**Zymomonas mobilis 2-hydroxyacid dehydrogenase homolog (ddh) [P30799]**

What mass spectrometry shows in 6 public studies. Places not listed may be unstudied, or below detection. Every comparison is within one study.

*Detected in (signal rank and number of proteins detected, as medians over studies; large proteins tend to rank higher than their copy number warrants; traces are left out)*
• cultured cells  no. 590 of 1500 (6 studies, 400 to 1000)

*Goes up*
• oxygen exposure for 15 min vs anaerobic time zero [Zymomonas mobilis ZM4 cultures in minimal glucose medium]: 1.7x (n=3)
• oxygen exposure for 30 min vs anaerobic time zero [Zymomonas mobilis ZM4 cultures in minimal glucose medium]: 2.1x (n=3)
• oxygen exposure for 60 min vs anaerobic time zero [Zymomonas mobilis ZM4 cultures in minimal glucose medium]: 1.9x (n=3)
• oxygen exposure for 120 min vs anaerobic time zero [Zymomonas mobilis ZM4 cultures in minimal glucose medium]: 1.7x (n=3)
• cellobiose-adapted growth vs glucose growth [cell pellets of Zymomonas mobilis ZM4 expressing Caulobacter crescentus glycosyl hydrolase GH3]: 4x (n=3)
• sucrose-adapted growth vs glucose growth [cell pellets of Zymomonas mobilis ZM4 expressing Caulobacter crescentus glycosyl hydrolase GH3]: 2.1x (n=3)
• cellobiose-adapted growth vs glucose growth [extracellular fraction (culture supernatant) of Zymomonas mobilis ZM4 expressing Caulobacter crescentus glycosyl hydrolase GH3]: 2.8x (n=3)
• aerobic vs anaerobic growth, rich medium, growth phase [Zymomonas mobilis ZM4 cells grown in rich medium with glucose]: 3.2x (n=3)
• aerobic vs anaerobic growth, rich medium, stationary phase [Zymomonas mobilis ZM4 cells grown in rich medium with glucose]: 3.4x (n=3)
• 6 h vs first sample during ammonium-limited shift to N2 fixation [anaerobic minimal-medium cultures of Zymomonas mobilis ZM4 grown on glucose]: 2.9x (n=3)
• 0.3 M ethanol vs untreated minimal medium [Zymomonas mobilis ZM4 cultures grown anaerobically]: 1.6x (n=3)
• 0.1 M isobutanol vs untreated minimal medium [Zymomonas mobilis ZM4 cultures grown anaerobically]: 1.8x (n=4)
• 0.15 M isobutanol vs untreated minimal medium [Zymomonas mobilis ZM4 cultures grown anaerobically]: 2.5x (n=4)

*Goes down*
• 25% hydrolysate vs minimal medium [Zymomonas mobilis ZM4 cultures grown anaerobically]: 2.5x (n=3)
• 50% hydrolysate vs minimal medium [Zymomonas mobilis ZM4 cultures grown anaerobically]: 3.1x (n=3)
• 100% hydrolysate vs minimal medium [Zymomonas mobilis ZM4 cultures grown anaerobically]: 1.7x (n=3)